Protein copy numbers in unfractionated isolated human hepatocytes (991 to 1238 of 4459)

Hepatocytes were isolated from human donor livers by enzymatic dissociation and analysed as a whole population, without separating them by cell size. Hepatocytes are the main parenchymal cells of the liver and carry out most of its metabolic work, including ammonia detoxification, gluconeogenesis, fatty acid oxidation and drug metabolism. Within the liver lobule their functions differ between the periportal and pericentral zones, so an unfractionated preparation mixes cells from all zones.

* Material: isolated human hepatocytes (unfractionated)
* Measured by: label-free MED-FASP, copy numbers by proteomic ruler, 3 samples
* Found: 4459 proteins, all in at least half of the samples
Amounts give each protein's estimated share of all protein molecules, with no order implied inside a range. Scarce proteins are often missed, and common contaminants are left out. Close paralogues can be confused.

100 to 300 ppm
{"Gene": "ACTR3", "Protein name": "Actin-related protein 3"}
{"Gene": "ANPEP", "Protein name": "Aminopeptidase N"}
{"Gene": "APCS", "Protein name": "Serum amyloid P-component"}
{"Gene": "ARCN1", "Protein name": "Coatomer subunit delta"}
{"Gene": "ARF5", "Protein name": "ADP-ribosylation factor 5"}
{"Gene": "ARL6IP5", "Protein name": "PRA1 family protein 3"}
{"Gene": "ARSL", "Protein name": "Arylsulfatase L"}
{"Gene": "ASGR2", "Protein name": "Asialoglycoprotein receptor 2"}
{"Gene": "ATL3", "Protein name": "Atlastin-3"}
{"Gene": "BANF1", "Protein name": "Barrier-to-autointegration factor"}
{"Gene": "BPNT1", "Protein name": "3'(2'),5'-bisphosphate nucleotidase 1"}
{"Gene": "BSG", "Protein name": "Basigin"}
{"Gene": "CALU", "Protein name": "Calumenin"}
{"Gene": "CAND1", "Protein name": "Cullin-associated NEDD8-dissociated protein 1"}
{"Gene": "CAPZA1", "Protein name": "F-actin-capping protein subunit alpha-1"}
{"Gene": "CCS", "Protein name": "Copper chaperone for superoxide dismutase"}
{"Gene": "COQ5", "Protein name": "2-methoxy-6-polyprenyl-1,4-benzoquinol methylase, mitochondrial"}
{"Gene": "COX6A1", "Protein name": "Cytochrome c oxidase subunit 6A1, mitochondrial"}
{"Gene": "CSRP1", "Protein name": "Cysteine and glycine-rich protein 1"}
{"Gene": "DDRGK1", "Protein name": "DDRGK domain-containing protein 1"}
{"Gene": "DPM3", "Protein name": "Dolichol-phosphate mannosyltransferase subunit 3"}
{"Gene": "EFHD1", "Protein name": "EF-hand domain-containing protein D1"}
{"Gene": "ERO1A", "Protein name": "ERO1-like protein alpha"}
{"Gene": "FN3K", "Protein name": "Fructosamine-3-kinase"}
{"Gene": "GLS2", "Protein name": "Glutaminase liver isoform, mitochondrial"}
{"Gene": "GLUL", "Protein name": "Glutamine synthetase"}
{"Gene": "GMPPA", "Protein name": "Mannose-1-phosphate guanylyltransferase regulatory subunit alpha"}
{"Gene": "GMPPB", "Protein name": "Mannose-1-phosphate guanylyltransferase catalytic subunit beta"}
{"Gene": "GNG12", "Protein name": "Guanine nucleotide-binding protein G(I)/G(S)/G(O) subunit gamma-12"}
{"Gene": "GNG7", "Protein name": "Guanine nucleotide-binding protein G(I)/G(S)/G(O) subunit gamma-7"}
{"Gene": "GPX1", "Protein name": "Glutathione peroxidase 1"}
{"Gene": "H1-2", "Protein name": "Histone H1.2"}
{"Gene": "HDHD2", "Protein name": "Haloacid dehalogenase-like hydrolase domain-containing protein 2"}
{"Gene": "HMGN5", "Protein name": "High mobility group nucleosome-binding domain-containing protein 5"}
{"Gene": "HP1BP3", "Protein name": "Heterochromatin protein 1-binding protein 3"}
{"Gene": "HSBP1", "Protein name": "Heat shock factor-binding protein 1"}
{"Gene": "IER3IP1", "Protein name": "Immediate early response 3-interacting protein 1"}
{"Gene": "KMO", "Protein name": "Kynurenine 3-monooxygenase"}
{"Gene": "LAMP1", "Protein name": "Lysosome-associated membrane glycoprotein 1"}
{"Gene": "LSM8", "Protein name": "U6 snRNA-associated Sm-like protein LSm8"}
{"Gene": "MACROD1", "Protein name": "ADP-ribose glycohydrolase MACROD1"}
{"Gene": "MAGOHB", "Protein name": "Protein mago nashi homolog 2"}
{"Gene": "MGST3", "Protein name": "Glutathione S-transferase 3, mitochondrial"}
{"Gene": "MIX23", "Protein name": "Protein MIX23"}
{"Gene": "NANS", "Protein name": "N-acetylneuraminate-9-phosphate synthase"}
{"Gene": "NAXE", "Protein name": "NAD(P)H-hydrate epimerase"}
{"Gene": "NDUFA10", "Protein name": "NADH dehydrogenase [ubiquinone] 1 alpha subcomplex subunit 10, mitochondrial"}
{"Gene": "NDUFA8", "Protein name": "NADH dehydrogenase [ubiquinone] 1 alpha subcomplex subunit 8"}
{"Gene": "NDUFS2", "Protein name": "NADH dehydrogenase [ubiquinone] iron-sulfur protein 2, mitochondrial"}
{"Gene": "NDUFS4", "Protein name": "NADH dehydrogenase [ubiquinone] iron-sulfur protein 4, mitochondrial"}
{"Gene": "NDUFS5", "Protein name": "NADH dehydrogenase [ubiquinone] iron-sulfur protein 5"}
{"Gene": "NDUFS6", "Protein name": "NADH dehydrogenase [ubiquinone] iron-sulfur protein 6, mitochondrial"}
{"Gene": "NME1", "Protein name": "Nucleoside diphosphate kinase A"}
{"Gene": "NSDHL", "Protein name": "Sterol-4-alpha-carboxylate 3-dehydrogenase, decarboxylating"}
{"Gene": "NUTF2", "Protein name": "Nuclear transport factor 2"}
{"Gene": "OLA1", "Protein name": "Obg-like ATPase 1"}
{"Gene": "PCK1", "Protein name": "Phosphoenolpyruvate carboxykinase, cytosolic [GTP]"}
{"Gene": "PDAP1", "Protein name": "28 kDa heat- and acid-stable phosphoprotein"}
{"Gene": "PDCD6IP", "Protein name": "Programmed cell death 6-interacting protein"}
{"Gene": "PDXP", "Protein name": "Chronophin"}
{"Gene": "PSMB8", "Protein name": "Proteasome subunit beta type-8"}
{"Gene": "PSMC2", "Protein name": "26S proteasome regulatory subunit 7"}
{"Gene": "PSMC4", "Protein name": "26S proteasome regulatory subunit 6B"}
{"Gene": "PSMD2", "Protein name": "26S proteasome non-ATPase regulatory subunit 2"}
{"Gene": "PSMD6", "Protein name": "26S proteasome non-ATPase regulatory subunit 6"}
{"Gene": "RAB8A", "Protein name": "Ras-related protein Rab-8A"}
{"Gene": "RBBP9", "Protein name": "Serine hydrolase RBBP9"}
{"Gene": "RNPEP", "Protein name": "Aminopeptidase B"}
{"Gene": "RPS29", "Protein name": "Small ribosomal subunit protein uS14"}
{"Gene": "SFN", "Protein name": "14-3-3 protein sigma"}
{"Gene": "SFPQ", "Protein name": "Splicing factor, proline- and glutamine-rich"}
{"Gene": "SFXN2", "Protein name": "Sideroflexin-2"}
{"Gene": "SH3BGRL3", "Protein name": "SH3 domain-binding glutamic acid-rich-like protein 3"}
{"Gene": "SUCLA2", "Protein name": "Succinate--CoA ligase [ADP-forming] subunit beta, mitochondrial"}
{"Gene": "SULT1B1", "Protein name": "Sulfotransferase 1B1"}
{"Gene": "SULT1E1", "Protein name": "Sulfotransferase 1E1"}
{"Gene": "SYNJ2BP", "Protein name": "Synaptojanin-2-binding protein"}
{"Gene": "TIMM8B", "Protein name": "Mitochondrial import inner membrane translocase subunit Tim8 B"}
{"Gene": "TMEM109", "Protein name": "Voltage-gated monoatomic cation channel TMEM109"}
{"Gene": "TMSB4X", "Protein name": "Thymosin beta-4"}
{"Gene": "TPD52", "Protein name": "Tumor protein D52"}
{"Gene": "TSN", "Protein name": "Translin"}
{"Gene": "UCHL3", "Protein name": "Ubiquitin carboxyl-terminal hydrolase isozyme L3"}
{"Gene": "VIL1", "Protein name": "Villin-1"}
{"Gene": "XYLB", "Protein name": "Xylulose kinase"}
{"Gene": "YWHAH", "Protein name": "14-3-3 protein eta"}

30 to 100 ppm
{"Gene": "ABRACL", "Description": "Costars family protein ABRACL"}
{"Gene": "ACAD9", "Description": "Complex I assembly factor ACAD9, mitochondrial"}
{"Gene": "ACADL", "Description": "Long-chain specific acyl-CoA dehydrogenase, mitochondrial"}
{"Gene": "ACBD5", "Description": "Acyl-CoA-binding domain-containing protein 5"}
{"Gene": "ACSF2", "Description": "Medium-chain acyl-CoA ligase ACSF2, mitochondrial"}
{"Gene": "ACSF3", "Description": "Malonate--CoA ligase ACSF3, mitochondrial"}
{"Gene": "ACY3", "Description": "N-acyl-aromatic-L-amino acid amidohydrolase (carboxylate-forming)"}
{"Gene": "ACYP2", "Description": "Acylphosphatase-2"}
{"Gene": "AFMID", "Description": "Kynurenine formamidase"}
{"Gene": "AHNAK", "Description": "Neuroblast differentiation-associated protein AHNAK"}
{"Gene": "ALYREF", "Description": "THO complex subunit 4"}
{"Gene": "AMACR", "Description": "Alpha-methylacyl-CoA racemase"}
{"Gene": "AP1B1", "Description": "AP-1 complex subunit beta-1"}
{"Gene": "AP2S1", "Description": "AP-2 complex subunit sigma"}
{"Gene": "APOA2", "Description": "Apolipoprotein A-II"}
{"Gene": "ARL1", "Description": "ADP-ribosylation factor-like protein 1"}
{"Gene": "ARSD", "Description": "Arylsulfatase D"}
{"Gene": "ATAD3A/ATAD3B", "Description": "ATPase family AAA domain-containing protein 3A"}
{"Gene": "AZGP1", "Description": "Zinc-alpha-2-glycoprotein"}
{"Gene": "C2orf72", "Description": "Uncharacterized protein C2orf72"}
{"Gene": "CCDC47", "Description": "PAT complex subunit CCDC47"}
{"Gene": "CHCHD4", "Description": "Mitochondrial intermembrane space import and assembly protein 40"}
{"Gene": "CLIC1", "Description": "Chloride intracellular channel protein 1"}
{"Gene": "CLIC4", "Description": "Chloride intracellular channel protein 4"}
{"Gene": "CLPP", "Description": "ATP-dependent Clp protease proteolytic subunit, mitochondrial"}
{"Gene": "CNP", "Description": "2',3'-cyclic-nucleotide 3'-phosphodiesterase"}
{"Gene": "COPB1", "Description": "Coatomer subunit beta"}
{"Gene": "COPB2", "Description": "Coatomer subunit beta'"}
{"Gene": "COPZ1", "Description": "Coatomer subunit zeta-1"}
{"Gene": "CORO1B", "Description": "Coronin-1B"}
{"Gene": "COX17", "Description": "Cytochrome c oxidase copper chaperone"}
{"Gene": "CPOX", "Description": "Oxygen-dependent coproporphyrinogen-III oxidase, mitochondrial"}
{"Gene": "CRK", "Description": "Adapter molecule crk"}
{"Gene": "CSE1L", "Description": "Exportin-2"}
{"Gene": "CTTN", "Description": "Src substrate cortactin"}
{"Gene": "CYP2B6", "Description": "Cytochrome P450 2B6"}
{"Gene": "CYP4F11", "Description": "Cytochrome P450 4F11"}
{"Gene": "CZIB", "Description": "CXXC motif containing zinc binding protein"}
{"Gene": "DBNL", "Description": "Drebrin-like protein"}
{"Gene": "DCTN2", "Description": "Dynactin subunit 2"}
{"Gene": "DDB1", "Description": "DNA damage-binding protein 1"}
{"Gene": "DDX17", "Description": "Probable ATP-dependent RNA helicase DDX17"}
{"Gene": "DHX9", "Description": "ATP-dependent RNA helicase A"}
{"Gene": "DSTN", "Description": "Destrin"}
{"Gene": "DUSP3", "Description": "Dual specificity protein phosphatase 3"}
{"Gene": "EIF2S1", "Description": "Eukaryotic translation initiation factor 2 subunit 1"}
{"Gene": "EIF2S3/EIF2S3B", "Description": "Eukaryotic translation initiation factor 2 subunit 3"}
{"Gene": "EIF3A", "Description": "Eukaryotic translation initiation factor 3 subunit A"}
{"Gene": "EIF3E", "Description": "Eukaryotic translation initiation factor 3 subunit E"}
{"Gene": "EIF4A3", "Description": "Eukaryotic initiation factor 4A-III"}
{"Gene": "EIF6", "Description": "Eukaryotic translation initiation factor 6"}
{"Gene": "ELAVL1", "Description": "ELAV-like protein 1"}
{"Gene": "EML4", "Description": "Echinoderm microtubule-associated protein-like 4"}
{"Gene": "ETFRF1", "Description": "Electron transfer flavoprotein regulatory factor 1"}
{"Gene": "EZR", "Description": "Ezrin"}
{"Gene": "FKBP4", "Description": "Peptidyl-prolyl cis-trans isomerase FKBP4"}
{"Gene": "GAA", "Description": "Lysosomal alpha-glucosidase"}
{"Gene": "GFPT1", "Description": "Glutamine--fructose-6-phosphate aminotransferase [isomerizing] 1"}
{"Gene": "GGCT", "Description": "Gamma-glutamylcyclotransferase"}
{"Gene": "GYG2", "Description": "Glycogenin-2"}
{"Gene": "HDDC3", "Description": "Guanosine-3',5'-bis(diphosphate) 3'-pyrophosphohydrolase MESH1"}
{"Gene": "HDHD5", "Description": "Haloacid dehalogenase-like hydrolase domain-containing 5"}
{"Gene": "HNRNPAB", "Description": "Heterogeneous nuclear ribonucleoprotein A/B"}
{"Gene": "HNRNPL", "Description": "Heterogeneous nuclear ribonucleoprotein L"}
{"Gene": "HTATIP2", "Description": "Protein HTATIP2"}
{"Gene": "IARS2", "Description": "Isoleucine--tRNA ligase, mitochondrial"}
{"Gene": "IBA57", "Description": "Iron-sulfur cluster assembly factor IBA57, mitochondrial"}
{"Gene": "IDH3A", "Description": "Isocitrate dehydrogenase [NAD] subunit alpha, mitochondrial"}
{"Gene": "IMPDH2", "Description": "Inosine-5'-monophosphate dehydrogenase 2"}
{"Gene": "JAGN1", "Description": "Protein jagunal homolog 1"}
{"Gene": "JUP", "Description": "Junction plakoglobin"}
{"Gene": "KPNB1", "Description": "Importin subunit beta-1"}
{"Gene": "LGALS4", "Description": "Galectin-4"}
{"Gene": "LRPAP1", "Description": "Alpha-2-macroglobulin receptor-associated protein"}
{"Gene": "LRRC47", "Description": "Leucine-rich repeat-containing protein 47"}
{"Gene": "LSM6", "Description": "U6 snRNA-associated Sm-like protein LSm6"}
{"Gene": "LYPLA2", "Description": "Acyl-protein thioesterase 2"}
{"Gene": "MACROH2A1", "Description": "Core histone macro-H2A.1"}
{"Gene": "MAGT1", "Description": "Dolichyl-diphosphooligosaccharide--protein glycosyltransferase subunit MAGT1"}
{"Gene": "MATR3", "Description": "Matrin-3"}
{"Gene": "MGMT", "Description": "Methylated-DNA--protein-cysteine methyltransferase"}
{"Gene": "MTARC1", "Description": "Mitochondrial amidoxime-reducing component 1"}
{"Gene": "MTPN", "Description": "Myotrophin"}
{"Gene": "MVD", "Description": "Diphosphomevalonate decarboxylase"}
{"Gene": "MVK", "Description": "Mevalonate kinase"}
{"Gene": "NDUFB11", "Description": "NADH dehydrogenase [ubiquinone] 1 beta subcomplex subunit 11, mitochondrial"}
{"Gene": "NDUFB5", "Description": "NADH dehydrogenase [ubiquinone] 1 beta subcomplex subunit 5, mitochondrial"}
{"Gene": "NDUFB6", "Description": "NADH dehydrogenase [ubiquinone] 1 beta subcomplex subunit 6"}
{"Gene": "NDUFB7", "Description": "NADH dehydrogenase [ubiquinone] 1 beta subcomplex subunit 7"}
{"Gene": "NDUFV2", "Description": "NADH dehydrogenase [ubiquinone] flavoprotein 2, mitochondrial"}
{"Gene": "NONO", "Description": "Non-POU domain-containing octamer-binding protein"}
{"Gene": "NUDT16", "Description": "U8 snoRNA-decapping enzyme"}
{"Gene": "ORM2", "Description": "Alpha-1-acid glycoprotein 2"}
{"Gene": "OSTC", "Description": "Oligosaccharyltransferase complex subunit OSTC"}
{"Gene": "OTUB1", "Description": "Ubiquitin thioesterase OTUB1"}
{"Gene": "PCMT1", "Description": "Protein-L-isoaspartate(D-aspartate) O-methyltransferase"}
{"Gene": "PDHB", "Description": "Pyruvate dehydrogenase E1 component subunit beta, mitochondrial"}
{"Gene": "PEPD", "Description": "Xaa-Pro dipeptidase"}
{"Gene": "PEX11B", "Description": "Peroxisomal membrane protein 11B"}
{"Gene": "PGM2", "Description": "Phosphopentomutase"}
{"Gene": "PGM3", "Description": "Phosphoacetylglucosamine mutase"}
{"Gene": "PHKG2", "Description": "Phosphorylase b kinase gamma catalytic chain, liver/testis isoform"}
{"Gene": "PITPNB", "Description": "Phosphatidylinositol transfer protein beta isoform"}
{"Gene": "PLPBP", "Description": "Pyridoxal phosphate homeostasis protein"}
{"Gene": "POLDIP2", "Description": "Polymerase delta-interacting protein 2"}
{"Gene": "PON2", "Description": "Serum paraoxonase/arylesterase 2"}
{"Gene": "PPCS", "Description": "Phosphopantothenate--cysteine ligase"}
{"Gene": "PPP1R7", "Description": "Protein phosphatase 1 regulatory subunit 7"}
{"Gene": "PRKAA1", "Description": "5'-AMP-activated protein kinase catalytic subunit alpha-1"}
{"Gene": "PRKAB2", "Description": "5'-AMP-activated protein kinase subunit beta-2"}
{"Gene": "PRKACA", "Description": "cAMP-dependent protein kinase catalytic subunit alpha"}
{"Gene": "PRKAR1A", "Description": "cAMP-dependent protein kinase type I-alpha regulatory subunit"}
{"Gene": "PSMD12", "Description": "26S proteasome non-ATPase regulatory subunit 12"}
{"Gene": "PSMD5", "Description": "26S proteasome non-ATPase regulatory subunit 5"}
{"Gene": "PSMD7", "Description": "26S proteasome non-ATPase regulatory subunit 7"}
{"Gene": "PSMD8", "Description": "26S proteasome non-ATPase regulatory subunit 8"}
{"Gene": "PTGR2", "Description": "Prostaglandin reductase 2"}
{"Gene": "PURA", "Description": "Transcriptional activator protein Pur-alpha"}
{"Gene": "PYGB", "Description": "Glycogen phosphorylase, brain form"}
{"Gene": "QARS1", "Description": "Glutamine--tRNA ligase"}
{"Gene": "RBKS", "Description": "Ribokinase"}
{"Gene": "RBM14", "Description": "RNA-binding protein 14"}
{"Gene": "RDX", "Description": "Radixin"}
{"Gene": "RETSAT", "Description": "All-trans-retinol 13,14-reductase"}
{"Gene": "RMDN2", "Description": "Regulator of microtubule dynamics protein 2"}
{"Gene": "RTCB", "Description": "RNA-splicing ligase RtcB homolog"}
{"Gene": "S100A9", "Description": "Protein S100-A9"}
{"Gene": "SCO1", "Description": "Protein SCO1 homolog, mitochondrial"}
{"Gene": "SCRN2", "Description": "Secernin-2"}
{"Gene": "SDHD", "Description": "Succinate dehydrogenase [ubiquinone] cytochrome b small subunit, mitochondrial"}
{"Gene": "SDR39U1", "Description": "Epimerase family protein SDR39U1"}
{"Gene": "SDSL", "Description": "Serine dehydratase-like"}
{"Gene": "SEC13", "Description": "Protein SEC13 homolog"}
{"Gene": "SEC31A", "Description": "Protein transport protein Sec31A"}
{"Gene": "SEPHS2", "Description": "Selenide, water dikinase 2"}
{"Gene": "SEPSECS", "Description": "O-phosphoseryl-tRNA(Sec) selenium transferase"}
{"Gene": "SEPTIN2", "Description": "Septin-2"}
{"Gene": "SERP1/SERP2", "Description": "Stress-associated endoplasmic reticulum protein 1"}
{"Gene": "SERPINB1", "Description": "Leukocyte elastase inhibitor"}
{"Gene": "SLCO1B1", "Description": "Solute carrier organic anion transporter family member 1B1"}
{"Gene": "SNRPB/SNRPN", "Description": "Small nuclear ribonucleoprotein-associated proteins B and B'"}
{"Gene": "SNTB1", "Description": "Beta-1-syntrophin"}
{"Gene": "SPCS1", "Description": "Signal peptidase complex subunit 1"}
{"Gene": "ST6GAL1", "Description": "Beta-galactoside alpha-2,6-sialyltransferase 1"}
{"Gene": "STEAP3", "Description": "Metalloreductase STEAP3"}
{"Gene": "SUMO3/SUMO2", "Description": "Small ubiquitin-related modifier 3"}
{"Gene": "TACO1", "Description": "Translational activator of cytochrome c oxidase 1"}
{"Gene": "TAF15", "Description": "TATA-binding protein-associated factor 2N"}
{"Gene": "TAGLN2", "Description": "Transgelin-2"}
{"Gene": "TFR2", "Description": "Transferrin receptor protein 2"}
{"Gene": "TMBIM6", "Description": "Bax inhibitor 1"}
{"Gene": "TOLLIP", "Description": "Toll-interacting protein"}
{"Gene": "TPD52L2", "Description": "Tumor protein D54"}
{"Gene": "TTR", "Description": "Transthyretin"}
{"Gene": "TXNDC17", "Description": "Thioredoxin domain-containing protein 17"}
{"Gene": "UGGT1", "Description": "UDP-glucose:glycoprotein glucosyltransferase 1"}
{"Gene": "USO1", "Description": "General vesicular transport factor p115"}
{"Gene": "VCL", "Description": "Vinculin"}
{"Gene": "VKORC1L1", "Description": "Vitamin K epoxide reductase complex subunit 1-like protein 1"}
{"Gene": "VPS29", "Description": "Vacuolar protein sorting-associated protein 29"}
{"Gene": "VSNL1", "Description": "Visinin-like protein 1"}
{"Gene": "VTN", "Description": "Vitronectin"}